# Canis lupus Nidogen 2 (NID2) [A0A5F4DC35]

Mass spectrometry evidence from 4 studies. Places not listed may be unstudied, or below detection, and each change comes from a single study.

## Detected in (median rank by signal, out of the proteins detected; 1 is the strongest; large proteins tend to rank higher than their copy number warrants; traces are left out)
* mammary tumor  no. 610 of 2000 (1 study)
* cerebrospinal fluid  no. 480 of 1000 (1 study)
* endothelial colony-forming cells  no. 2700 of 7200 (1 study)

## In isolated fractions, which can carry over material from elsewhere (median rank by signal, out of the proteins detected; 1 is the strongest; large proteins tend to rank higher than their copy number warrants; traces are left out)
* cerebrospinal fluid, SEC fraction 4  no. 180 of 1100 (1 study)
* cerebrospinal fluid, extracellular vesicles  no. 280 of 1300 (1 study)
* dog uterine stromal cells, extracellular vesicles  no. 370 of 2200 (1 study)
* cerebrospinal fluid, SEC fraction 5  no. 290 of 1200 (1 study)

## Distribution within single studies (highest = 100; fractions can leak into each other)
* fractions of cerebrospinal fluid: SEC fraction 4 100, extracellular vesicles 59, SEC fraction 5 29, depleted of abundant proteins 19, down to whole 15

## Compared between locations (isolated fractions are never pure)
* SEC fraction 3 (EV-enriched) vs intact CSF [pooled cerebrospinal fluid from dogs]: 3.8x higher (n=3)